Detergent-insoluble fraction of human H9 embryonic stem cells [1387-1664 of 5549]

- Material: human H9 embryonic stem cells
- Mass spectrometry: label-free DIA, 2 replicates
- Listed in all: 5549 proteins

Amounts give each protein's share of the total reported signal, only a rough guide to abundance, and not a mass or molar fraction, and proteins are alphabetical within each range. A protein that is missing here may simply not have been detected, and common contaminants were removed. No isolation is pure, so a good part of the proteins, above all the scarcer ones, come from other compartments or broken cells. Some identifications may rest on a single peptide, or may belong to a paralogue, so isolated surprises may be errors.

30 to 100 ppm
- ATP-binding cassette sub-family E member 1 (ABCE1) [P61221]	usual location: cytoplasm and mitochondrion
- 3-ketoacyl-CoA thiolase, mitochondrial (ACAA2) [P42765]	usual location: mitochondrion
- Aconitate hydratase, mitochondrial (ACO2) [Q99798]	usual location: mitochondrion
- Cytosolic acyl coenzyme A thioester hydrolase (ACOT7) [O00154]	usual location: cytoplasm and cytosol
- Alpha-centractin (ACTR1A) [P61163]	usual location: cytoplasm and cytoskeleton
- Alcohol dehydrogenase class-3 (ADH5) [P11766]	usual location: cytoplasm
- Adenylosuccinate synthetase isozyme 2 (ADSS2) [P30520]	usual location: cytoplasm and mitochondrion
- ATPase family gene 2 protein homolog B (AFG2B) [Q9BVQ7]	usual location: cytoplasm and cytoskeleton
- Mitochondrial inner membrane m-AAA protease component AFG3L2 (AFG3L2) [Q9Y4W6]	usual location: mitochondrion
- Allograft inflammatory factor 1-like (AIF1L) [Q9BQI0]	usual location: cytoplasm and cytoskeleton
- A-kinase anchor protein 8 (AKAP8) [O43823]	usual location: nucleus and nucleolus
- A-kinase anchor protein 8-like (AKAP8L) [Q9ULX6]	usual location: nucleus and pml body
- Aldehyde dehydrogenase, mitochondrial (ALDH2) [P05091]	usual location: mitochondrion
- Amyloid-beta precursor protein (APP) [P05067]	usual location: cell membrane and membrane
- Rho GDP-dissociation inhibitor 1 (ARHGDIA) [P52565]	usual location: cytoplasm
- Armadillo repeat-containing X-linked protein 1 (ARMCX1) [Q9P291]	usual location: mitochondrion
- Activating signal cointegrator 1 complex subunit 3 (ASCC3) [Q8N3C0]	usual location: nucleus and cytoplasm
- Tether containing UBX domain for GLUT4 (ASPSCR1) [Q9BZE9]	usual location: endomembrane system and endoplasmic reticulum
- Sodium/potassium-transporting ATPase subunit beta-3 (ATP1B3) [P54709]	usual location: apical cell membrane and basolateral cell membrane
- ATP synthase F(1) complex subunit delta, mitochondrial (ATP5F1D) [P30049]	usual location: mitochondrion
- V-type proton ATPase catalytic subunit A (ATP6V1A) [P38606]	usual location: cytoplasm and cytosol
- Transcriptional regulator ATRX (ATRX) [P46100]	usual location: nucleus and chromosome
- BRISC and BRCA1-A complex member 2 (BABAM2) [Q9NXR7]	usual location: cytoplasm and nucleus
- Large proline-rich protein BAG6 (BAG6) [P46379]	usual location: cytoplasm and cytosol
- Bromodomain adjacent to zinc finger domain protein 1A (BAZ1A) [Q9NRL2]	usual location: nucleus
- Ribosome biogenesis protein BRX1 homolog (BRIX1) [Q8TDN6]	usual location: nucleus and nucleolus
- Transcription factor BTF3 homolog 4 (BTF3L4) [Q96K17]
- BUD13 homolog (BUD13) [Q9BRD0]	usual location: nucleus
- Uncharacterized protein C1orf122 (C1orf122) [Q6ZSJ8]
- Coiled-coil domain-containing protein 71L (CCDC71L) [Q8N9Z2]
- Translation initiation factor eIF2 assembly protein (CDC123) [O75794]	usual location: cytoplasm
- Cell division control protein 6 homolog (CDC6) [Q99741]	usual location: nucleus and cytoplasm
- Cyclin-dependent kinase 11B (CDK11B) [P21127]	usual location: cytoplasm and nucleus
- CCAAT/enhancer-binding protein beta (CEBPB) [P17676]	usual location: nucleus and cytoplasm
- CUGBP Elav-like family member 2 (CELF2) [O95319]	usual location: nucleus and cytoplasm
- Chromodomain-helicase-DNA-binding protein 1-like (CHD1L) [Q86WJ1]	usual location: nucleus and chromosome
- Anamorsin (CIAPIN1) [Q6FI81]	usual location: cytoplasm and nucleus
- CDGSH iron-sulfur domain-containing protein 2 (CISD2) [Q8N5K1]	usual location: endoplasmic reticulum and mitochondrion
- Creatine kinase U-type, mitochondrial (CKMT1A) [P12532]	usual location: mitochondrion
- Clathrin interactor 1 (CLINT1) [Q14677]	usual location: cytoplasm and perinuclear region
- ATP-dependent clpX-like chaperone, mitochondrial (CLPX) [O76031]	usual location: mitochondrion
- Clathrin light chain B (CLTB) [P09497]	usual location: cytoplasmic vesicle membrane and membrane
- Calponin-1 (CNN1) [P51911]
- Cytochrome c oxidase assembly factor 7 (COA7) [Q96BR5]	usual location: mitochondrion
- Coilin (COIL) [P38432]	usual location: nucleus and cajal body
- Coatomer subunit beta' (COPB2) [P35606]	usual location: cytoplasm and cytosol
- Coatomer subunit gamma-1 (COPG1) [Q9Y678]	usual location: cytoplasm and Golgi
- COP9 signalosome complex subunit 3 (COPS3) [Q9UNS2]	usual location: cytoplasm and nucleus
- Coronin-2A (CORO2A) [Q92828]
- Copine-3 (CPNE3) [O75131]	usual location: nucleus and cytoplasm
- C-terminal-binding protein 2 (CTBP2) [P56545]	usual location: nucleus and synapse
- CTP synthase 2 (CTPS2) [Q9NRF8]
- Protein CUSTOS (CUSTOS) [Q96C57]	usual location: nucleus
- CWF19-like protein 2 (CWF19L2) [Q2TBE0]
- CXXC-type zinc finger protein 5 (CXXC5) [Q7LFL8]	usual location: nucleus and cytoplasm
- Cytochrome c1, heme protein, mitochondrial (CYC1) [P08574]	usual location: mitochondrion
- Small ribosomal subunit protein mS29 (DAP3) [P51398]	usual location: mitochondrion
- ATP-dependent RNA helicase DDX19A (DDX19A) [Q9NUU7]	usual location: cytoplasm and nucleus
- Probable ATP-dependent RNA helicase DDX6 (DDX6) [P26196]	usual location: cytoplasm and p-body
- 2,4-dienoyl-CoA reductase [(3E)-enoyl-CoA-producing], mitochondrial (DECR1) [Q16698]	usual location: mitochondrion
- ATP-dependent RNA helicase DHX30 (DHX30) [Q7L2E3]	usual location: cytoplasm and mitochondrion
- ATP-dependent RNA helicase DHX33 (DHX33) [Q9H6R0]	usual location: nucleus and nucleolus
- Dimethyladenosine transferase (DIMT1) [Q9UNQ2]	usual location: nucleus and nucleoplasm
- Dihydrolipoyl dehydrogenase, mitochondrial (DLD) [P09622]	usual location: mitochondrion and nucleus
- DNA methyltransferase 1-associated protein 1 (DMAP1) [Q9NPF5]	usual location: nucleus and cytoplasm
- DnaJ homolog subfamily B member 1 (DNAJB1) [P25685]	usual location: cytoplasm and nucleus
- DnaJ homolog subfamily C member 7 (DNAJC7) [Q99615]	usual location: cytoplasm and nucleus
- Enoyl-CoA hydratase, mitochondrial (ECHS1) [P30084]	usual location: mitochondrion
- Proteasome adapter and scaffold protein ECM29 (ECPAS) [Q5VYK3]	usual location: endoplasmic reticulum and endosome
- EH domain-containing protein 1 (EHD1) [Q9H4M9]	usual location: recycling endosome membrane and early endosome membrane
- Eukaryotic translation initiation factor 2A (EIF2A) [Q9BY44]
- Eukaryotic translation initiation factor 3 subunit I (EIF3I) [Q13347]	usual location: cytoplasm
- Eukaryotic translation initiation factor 3 subunit J (EIF3J) [O75822]	usual location: cytoplasm
- Electron transfer flavoprotein subunit alpha, mitochondrial (ETFA) [P13804]	usual location: mitochondrion
- Exosome complex component CSL4 (EXOSC1) [Q9Y3B2]	usual location: nucleus and nucleolus
- Histone-lysine N-methyltransferase EZH2 (EZH2) [Q15910]	usual location: nucleus
- Fatty acid-binding protein 5 (FABP5) [Q01469]	usual location: cytoplasm and nucleus
- Protein FAM98A (FAM98A) [Q8NCA5]
- Filamin-binding LIM protein 1 (FBLIM1) [Q8WUP2]	usual location: cell junction and focal adhesion
- Filamin-C (FLNC) [Q14315]	usual location: cytoplasm and membrane
- Fragile X messenger ribonucleoprotein 1 (FMR1) [Q06787]	usual location: cytoplasm and cytoplasmic ribonucleoprotein granule
- Fibronectin (FN1) [P02751]	usual location: secreted and extracellular space
- 40S small subunit processome assembly factor 1 (FSAF1) [Q8NDD1]	usual location: chromosome and nucleus
- Ferritin light chain (FTL) [P02792]	usual location: cytoplasmic vesicle and autophagosome
- RNA-binding protein FXR2 (FXR2) [P51116]	usual location: cytoplasm and cytoplasmic ribonucleoprotein granule
- Transcriptional repressor p66-beta (GATAD2B) [Q8WXI9]	usual location: nucleus and chromosome
- ATPase GET3 (GET3) [O43681]	usual location: cytoplasm and endoplasmic reticulum
- Elongation factor G, mitochondrial (GFM1) [Q96RP9]	usual location: mitochondrion
- Beta-galactosidase (GLB1) [P16278]	usual location: lysosome and cytoplasm
- Guanine nucleotide-binding protein subunit alpha-13 (GNA13) [Q14344]	usual location: cell membrane and melanosome
- Glypican-6 (GPC6) [Q9Y625]	usual location: cell membrane and secreted
- Alanine aminotransferase 2 (GPT2) [Q8TD30]
- General transcription factor IIE subunit 1 (GTF2E1) [P29083]	usual location: nucleus
- General transcription factor 3C polypeptide 2 (GTF3C2) [Q8WUA4]	usual location: nucleus
- Histone H1.2 (H1-2) [P16403]	usual location: nucleus and chromosome
- HLA class I histocompatibility antigen, A alpha chain (HLA-A) [P04439]	usual location: cell membrane and endoplasmic reticulum
- Hydroxymethylglutaryl-CoA synthase, cytoplasmic (HMGCS1) [Q01581]	usual location: cytoplasm
- Heme oxygenase 1 (HMOX1) [P09601]	usual location: endoplasmic reticulum
- Isoleucine--tRNA ligase, cytoplasmic (IARS1) [P41252]	usual location: cytoplasm and cytosol
- Isocitrate dehydrogenase [NADP], mitochondrial (IDH2) [P48735]	usual location: mitochondrion
- Scaffold protein ILK (ILK) [Q13418]	usual location: cell junction and focal adhesion
- 2-hydroxyacyl-CoA lyase 2 (ILVBL) [A1L0T0]	usual location: endoplasmic reticulum
- Importin-4 (IPO4) [Q8TEX9]	usual location: cytoplasm and nucleus
- Ras GTPase-activating-like protein IQGAP1 (IQGAP1) [P46940]	usual location: cell membrane and nucleus
- Interferon regulatory factor 2-binding protein 1 (IRF2BP1) [Q8IU81]	usual location: nucleus
- Isochorismatase domain-containing protein 2 (ISOC2) [Q96AB3]	usual location: cytoplasm and nucleus
- Inositol-tetrakisphosphate 1-kinase (ITPK1) [Q13572]
- Protein Jumonji (JARID2) [Q92833]	usual location: nucleus
- Jupiter microtubule associated homolog 1 (JPT1) [Q9UK76]	usual location: nucleus and cytoplasm
- Lysine--tRNA ligase (KARS1) [Q15046]	usual location: cytoplasm and cytosol
- KH domain-containing, RNA-binding, signal transduction-associated protein 3 (KHDRBS3) [O75525]	usual location: nucleus
- Kinesin-1 heavy chain (KIF5B) [P33176]	usual location: cytoplasm and cytoskeleton
- Kelch-like protein 7 (KLHL7) [Q8IXQ5]	usual location: nucleus and cytoplasm
- Laminin subunit beta-2 (LAMB2) [P55268]	usual location: secreted and extracellular space
- La-related protein 4 (LARP4) [Q71RC2]	usual location: cytoplasm and stress granule
- Delta(14)-sterol reductase LBR (LBR) [Q14739]	usual location: nucleus and endoplasmic reticulum
- Protein lin-28 homolog B (LIN28B) [Q6ZN17]	usual location: nucleus and nucleolus
- Lon protease homolog, mitochondrial (LONP1) [P36776]	usual location: mitochondrion
- Leucine-rich repeat-containing protein 40 (LRRC40) [Q9H9A6]
- U6 snRNA-associated Sm-like protein LSm6 (LSM6) [P62312]	usual location: cytoplasm and nucleus
- ADP-ribose glycohydrolase MACROD1 (MACROD1) [Q9BQ69]	usual location: nucleus
- Dolichyl-diphosphooligosaccharide--protein glycosyltransferase subunit MAGT1 (MAGT1) [Q9H0U3]	usual location: cell membrane and endoplasmic reticulum
- Mesencephalic astrocyte-derived neurotrophic factor (MANF) [P55145]	usual location: secreted and endoplasmic reticulum
- Microtubule-associated protein 1B (MAP1B) [P46821]	usual location: cytoplasm and cytoskeleton
- Mitogen-activated protein kinase kinase kinase 2 (MAP3K2) [Q9Y2U5]	usual location: cytoplasm and nucleus
- Mitogen-activated protein kinase 1 (MAPK1) [P28482]	usual location: cytoplasm and cytoskeleton
- Methylcrotonoyl-CoA carboxylase beta chain, mitochondrial (MCCC2) [Q9HCC0]	usual location: mitochondrion
- Midasin (MDN1) [Q9NU22]	usual location: nucleus and nucleolus
- Mis18-binding protein 1 (MIS18BP1) [Q6P0N0]	usual location: nucleus and chromosome
- Mannosyl-oligosaccharide glucosidase (MOGS) [Q13724]	usual location: endoplasmic reticulum
- MRG/MORF4L-binding protein (MRGBP) [Q9NV56]	usual location: nucleus
- Large ribosomal subunit protein uL14m (MRPL14) [Q6P1L8]	usual location: mitochondrion
- Large ribosomal subunit protein bL17m (MRPL17) [Q9NRX2]	usual location: mitochondrion
- Large ribosomal subunit protein mL45 (MRPL45) [Q9BRJ2]	usual location: mitochondrion
- Large ribosomal subunit protein mL62 (MRPL58) [Q14197]	usual location: mitochondrion
- Large ribosomal subunit protein mL66 (MRPS18A) [Q9NVS2]	usual location: mitochondrion
- Small ribosomal subunit protein mS27 (MRPS27) [Q92552]	usual location: cytoplasm and mitochondrion
- Small ribosomal subunit protein bS6m (MRPS6) [P82932]	usual location: mitochondrion
- Ribosome-recycling factor, mitochondrial (MRRF) [Q96E11]	usual location: mitochondrion
- Male-specific lethal 1 homolog (MSL1) [Q68DK7]	usual location: nucleus and nucleoplasm
- Mitochondrial carrier homolog 1 (MTCH1) [Q9NZJ7]	usual location: mitochondrion
- Protein LYRIC (MTDH) [Q86UE4]	usual location: endoplasmic reticulum and nucleus
- Metaxin-1 (MTX1) [Q13505]	usual location: membrane and mitochondrion
- Unconventional myosin-Ie (MYO1E) [Q12965]	usual location: cytoplasm and cytoskeleton
- Condensin complex subunit 1 (NCAPD2) [Q15021]	usual location: nucleus and cytoplasm
- Nuclear cap-binding protein subunit 1 (NCBP1) [Q09161]	usual location: nucleus and cytoplasm
- NADH dehydrogenase [ubiquinone] 1 alpha subcomplex subunit 13 (NDUFA13) [Q9P0J0]	usual location: mitochondrion and nucleus
- NADH dehydrogenase [ubiquinone] 1 alpha subcomplex subunit 8 (NDUFA8) [P51970]	usual location: mitochondrion
- Protein arginine methyltransferase NDUFAF7, mitochondrial (NDUFAF7) [Q7L592]	usual location: mitochondrion
- NADH dehydrogenase [ubiquinone] 1 beta subcomplex subunit 4 (NDUFB4) [O95168]	usual location: mitochondrion
- NADH-ubiquinone oxidoreductase 75 kDa subunit, mitochondrial (NDUFS1) [P28331]	usual location: mitochondrion
- Nuclear transcription factor Y subunit alpha (NFYA) [P23511]	usual location: nucleus
- Na(+)/H(+) exchange regulatory cofactor NHE-RF1 (NHERF1) [O14745]	usual location: cytoplasm and apical cell membrane
- Neuroligin-4, X-linked (NLGN4X) [Q8N0W4]	usual location: cell membrane and postsynaptic density membrane
- RNA-binding protein NOB1 (NOB1) [Q9ULX3]	usual location: nucleus
- Nucleolar protein 8 (NOL8) [Q76FK4]	usual location: nucleus and nucleolus
- Nucleolar protein 9 (NOP9) [Q86U38]
- Protein numb homolog (NUMB) [P49757]	usual location: cell membrane and endosome membrane
- Nucleoporin NUP42 (NUP42) [O15504]	usual location: nucleus and nuclear pore complex
- Nucleolar and spindle-associated protein 1 (NUSAP1) [Q9BXS6]	usual location: cytoplasm and nucleus
- Nuclear transport factor 2 (NUTF2) [P61970]	usual location: cytoplasm and cytosol
- Prolyl 3-hydroxylase 1 (P3H1) [Q32P28]	usual location: endoplasmic reticulum and secreted
- Protein kinase C and casein kinase substrate in neurons protein 3 (PACSIN3) [Q9UKS6]	usual location: cytoplasm and cell membrane
- Serine/threonine-protein kinase PAK 4 (PAK4) [O96013]	usual location: cytoplasm
- Bifunctional 3'-phosphoadenosine 5'-phosphosulfate synthase 1 (PAPSS1) [O43252]
- PAX3- and PAX7-binding protein 1 (PAXBP1) [Q9Y5B6]	usual location: nucleus
- PEST proteolytic signal-containing nuclear protein (PCNP) [Q8WW12]	usual location: nucleus
- Programmed cell death 6-interacting protein (PDCD6IP) [Q8WUM4]	usual location: cytoplasm and cytosol
- PDZ and LIM domain protein 7 (PDLIM7) [Q9NR12]	usual location: cytoplasm and cytoskeleton
- Phosphatidylethanolamine-binding protein 1 (PEBP1) [P30086]	usual location: cytoplasm
- Lysine-specific demethylase PHF2 (PHF2) [O75151]	usual location: nucleus and nucleolus
- 14 kDa phosphohistidine phosphatase (PHPT1) [Q9NRX4]	usual location: cytoplasm
- Peptidyl-prolyl cis-trans isomerase NIMA-interacting 4 (PIN4) [Q9Y237]	usual location: nucleus and nucleolus
- Serine/threonine-protein kinase N1 (PKN1) [Q16512]	usual location: cytoplasm and nucleus
- Phospholipase A-2-activating protein (PLAA) [Q9Y263]	usual location: nucleus and cytoplasm
- DNA-directed RNA polymerase III subunit RPC1 (POLR3A) [O14802]	usual location: nucleus and cytoplasm
- NADPH--cytochrome P450 reductase (POR) [P16435]	usual location: endoplasmic reticulum
- POU domain, class 2, transcription factor 1 (POU2F1) [P14859]	usual location: nucleus
- POU domain, class 5, transcription factor 1 (POU5F1) [Q01860]	usual location: cytoplasm and nucleus
- Inorganic pyrophosphatase (PPA1) [Q15181]	usual location: cytoplasm
- Periphilin-1 (PPHLN1) [Q8NEY8]	usual location: nucleus and cytoplasm
- PR domain zinc finger protein 14 (PRDM14) [Q9GZV8]	usual location: nucleus
- Peroxiredoxin-4 (PRDX4) [Q13162]	usual location: cytoplasm and endoplasmic reticulum
- Protein arginine N-methyltransferase 5 (PRMT5) [O14744]	usual location: cytoplasm and nucleus
- Proteasome subunit alpha type-1 (PSMA1) [P25786]	usual location: cytoplasm and nucleus
- 26S proteasome non-ATPase regulatory subunit 12 (PSMD12) [O00232]
- Proteasome activator complex subunit 1 (PSME1) [Q06323]
- Proteasome activator complex subunit 3 (PSME3) [P61289]	usual location: nucleus and cytoplasm
- Proteasome inhibitor PI31 subunit (PSMF1) [Q92530]	usual location: cytoplasm and endoplasmic reticulum
- Pumilio homolog 1 (PUM1) [Q14671]	usual location: cytoplasm and p-body
- Pseudouridylate synthase 1 homolog (PUS1) [Q9Y606]	usual location: mitochondrion and nucleus
- Periodic tryptophan protein 2 homolog (PWP2) [Q15269]	usual location: nucleus and nucleolus
- Pyrroline-5-carboxylate reductase 1, mitochondrial (PYCR1) [P32322]	usual location: mitochondrion
- Partner of Y14 and mago (PYM1) [Q9BRP8]	usual location: cytoplasm and nucleus
- Ras-related protein Rab-1B (RAB1B) [Q9H0U4]	usual location: cytoplasm and membrane
- Ras-related protein Rab-21 (RAB21) [Q9UL25]	usual location: endoplasmic reticulum and Golgi
- E3 ubiquitin-protein ligase RAD18 (RAD18) [Q9NS91]	usual location: nucleus and cytoplasm
- DNA repair protein RAD50 (RAD50) [Q92878]	usual location: nucleus and chromosome
- Ran GTPase-activating protein 1 (RANGAP1) [P46060]	usual location: cytoplasm and nucleus
- Ras-related protein Rap-1b (RAP1B) [P61224]	usual location: cell membrane and cytoplasm
- Ribonucleoprotein PTB-binding 1 (RAVER1) [Q8IY67]	usual location: nucleus and cytoplasm
- RNA-binding protein 15 (RBM15) [Q96T37]	usual location: nucleus and nucleoplasm
- RNA-binding protein 27 (RBM27) [Q9P2N5]	usual location: cytoplasm and nucleus
- RNA-binding protein 42 (RBM42) [Q9BTD8]	usual location: nucleus and cytoplasm
- RNA-binding protein 5 (RBM5) [P52756]	usual location: nucleus
- RNA-binding protein 7 (RBM7) [Q9Y580]	usual location: nucleus and nucleoplasm
- RNA-binding motif protein, X-linked 2 (RBMX2) [Q9Y388]	usual location: nucleus
- Replication factor C subunit 3 (RFC3) [P40938]	usual location: nucleus
- Replication factor C subunit 5 (RFC5) [P40937]	usual location: nucleus
- Active regulator of SIRT1 (RPS19BP1) [Q86WX3]	usual location: nucleus and nucleolus
- Ribosomal RNA-processing protein 7 homolog A (RRP7A) [Q9Y3A4]	usual location: nucleus and nucleolus
- Serine--tRNA ligase, mitochondrial (SARS2) [Q9NP81]	usual location: mitochondrion
- Sec1 family domain-containing protein 1 (SCFD1) [Q8WVM8]	usual location: cytoplasm and endoplasmic reticulum
- Stromal cell-derived factor 2 (SDF2) [Q99470]	usual location: secreted
- Protein transport protein Sec61 subunit alpha isoform 1 (SEC61A1) [P61619]	usual location: endoplasmic reticulum
- Selenoprotein H (SELENOH) [Q8IZQ5]
- Septin-9 (SEPTIN9) [Q9UHD8]	usual location: cytoplasm and cytoskeleton
- Spindle and kinetochore-associated protein 3 (SKA3) [Q8IX90]	usual location: cytoplasm and cytoskeleton
- Monocarboxylate transporter 1 (SLC16A1) [P53985]	usual location: cell membrane and basolateral cell membrane
- Electrogenic aspartate/glutamate antiporter SLC25A13, mitochondrial (SLC25A13) [Q9UJS0]	usual location: mitochondrion
- Structural maintenance of chromosomes flexible hinge domain-containing protein 1 (SMCHD1) [A6NHR9]	usual location: chromosome
- Survival motor neuron protein (SMN1) [Q16637]	usual location: nucleus and gem
- Acid sphingomyelinase-like phosphodiesterase 3b (SMPDL3B) [Q92485]	usual location: secreted and cell membrane
- Cytospin-B (SPECC1) [Q5M775]	usual location: nucleus and membrane
- 28S rRNA (uridine-N(3))-methyltransferase (SPOUT1) [Q5T280]	usual location: cytoplasm and cytoskeleton
- Serine palmitoyltransferase 1 (SPTLC1) [O15269]	usual location: endoplasmic reticulum
- Translocon-associated protein subunit gamma (SSR3) [Q9UNL2]	usual location: endoplasmic reticulum
- Double-stranded RNA-binding protein Staufen homolog 2 (STAU2) [Q9NUL3]	usual location: cytoplasm and nucleus
- Dolichyl-diphosphooligosaccharide--protein glycosyltransferase subunit STT3B (STT3B) [Q8TCJ2]	usual location: endoplasmic reticulum
- E3 ubiquitin-protein ligase CHIP (STUB1) [Q9UNE7]	usual location: cytoplasm and nucleus
- Small ubiquitin-related modifier 1 (SUMO1) [P63165]	usual location: nucleus and cytoplasm
- SUN domain-containing protein 1 (SUN1) [O94901]	usual location: nucleus
- Transcription elongation factor SPT6 (SUPT6H) [Q7KZ85]	usual location: nucleus
- Nesprin-2 (SYNE2) [Q8WXH0]	usual location: nucleus and sarcoplasmic reticulum membrane
- Threonine--tRNA ligase 1, cytoplasmic (TARS1) [P26639]	usual location: cytoplasm
- TBC1 domain family member 15 (TBC1D15) [Q8TC07]	usual location: cytoplasm
- Tubulin-specific chaperone D (TBCD) [Q9BTW9]	usual location: cell junction and tight junction
- Transcription factor 7-like 1 (TCF7L1) [Q9HCS4]	usual location: nucleus
- Transcription factor 7-like 2 (TCF7L2) [Q9NQB0]	usual location: nucleus and pml body
- Very-long-chain enoyl-CoA reductase (TECR) [Q9NZ01]	usual location: endoplasmic reticulum
- Transcription factor AP-4 (TFAP4) [Q01664]	usual location: nucleus
- Tuftelin-interacting protein 11 (TFIP11) [Q9UBB9]	usual location: cytoplasm and nucleus
- THO complex subunit 5 (THOC5) [Q13769]	usual location: nucleus and cytoplasm
- Cytotoxic granule associated RNA binding protein TIA1 (TIA1) [P31483]	usual location: nucleus and cytoplasm
- Talin-1 (TLN1) [Q9Y490]	usual location: cell projection and ruffle membrane
- Transmembrane emp24 domain-containing protein 2 (TMED2) [Q15363]	usual location: cytoplasmic vesicle membrane and cytoplasmic vesicle
- Transmembrane protein 214 (TMEM214) [Q6NUQ4]	usual location: endoplasmic reticulum
- Thioredoxin-related transmembrane protein 1 (TMX1) [Q9H3N1]	usual location: endoplasmic reticulum and mitochondrion
- 182 kDa tankyrase-1-binding protein (TNKS1BP1) [Q9C0C2]	usual location: nucleus and cytoplasm
- Target of EGR1 protein 1 (TOE1) [Q96GM8]	usual location: nucleus and nucleolus
- Transformation/transcription domain-associated protein (TRRAP) [Q9Y4A5]	usual location: nucleus
- Pre-rRNA-processing protein TSR1 homolog (TSR1) [Q2NL82]	usual location: nucleus and nucleolus
- Tetratricopeptide repeat protein 1 (TTC1) [Q99614]
- Transcription termination factor 2 (TTF2) [Q9UNY4]	usual location: cytoplasm and nucleus
- Ubiquitin-conjugating enzyme E2 L3 (UBE2L3) [P68036]	usual location: nucleus and cytoplasm
- Ubiquitin-conjugating enzyme E2 S (UBE2S) [Q16763]
- Ubinuclein-2 (UBN2) [Q6ZU65]
- E3 ubiquitin-protein ligase UBR5 (UBR5) [O95071]	usual location: nucleus and cytoplasm
- UDP-glucose 6-dehydrogenase (UGDH) [O60701]
- Ubiquitin carboxyl-terminal hydrolase 10 (USP10) [Q14694]	usual location: cytoplasm and nucleus
- U3 small nucleolar RNA-associated protein 25 homolog (UTP25) [Q68CQ4]	usual location: nucleus and nucleolus
- U3 small nucleolar RNA-associated protein 4 homolog (UTP4) [Q969X6]	usual location: nucleus and nucleolus
- Non-selective voltage-gated ion channel VDAC3 (VDAC3) [Q9Y277]	usual location: mitochondrion and membrane
- Vacuolar protein sorting-associated protein 4A (VPS4A) [Q9UN37]	usual location: late endosome membrane and midbody
- Vacuolar protein sorting-associated protein 72 homolog (VPS72) [Q15906]	usual location: nucleus
- Vacuolar protein sorting-associated protein VTA1 homolog (VTA1) [Q9NP79]	usual location: cytoplasm and endosome membrane
- WD repeat and HMG-box DNA-binding protein 1 (WDHD1) [O75717]	usual location: nucleus and nucleoplasm
- Methylosome protein WDR77 (WDR77) [Q9BQA1]	usual location: nucleus and cytoplasm
- Pre-mRNA-splicing regulator WTAP (WTAP) [Q15007]	usual location: nucleus and nucleoplasm
- Exportin-1 (XPO1) [O14980]	usual location: cytoplasm and nucleus
- Zinc finger CCCH domain-containing protein 18 (ZC3H18) [Q86VM9]	usual location: nucleus
- Zinc finger CCHC domain-containing protein 10 (ZCCHC10) [Q8TBK6]
- Zinc finger CCHC domain-containing protein 3 (ZCCHC3) [Q9NUD5]	usual location: cytoplasm
- Zinc finger protein ZIC 2 (ZIC2) [O95409]	usual location: nucleus and cytoplasm
- Zinc finger protein 106 (ZNF106) [Q9H2Y7]	usual location: nucleus and nucleolus
- Zinc finger protein 512B (ZNF512B) [Q96KM6]	usual location: nucleus
- Zinc finger protein 592 (ZNF592) [Q92610]	usual location: nucleus
- Zinc finger protein ZPR1 (ZPR1) [O75312]	usual location: nucleus and nucleolus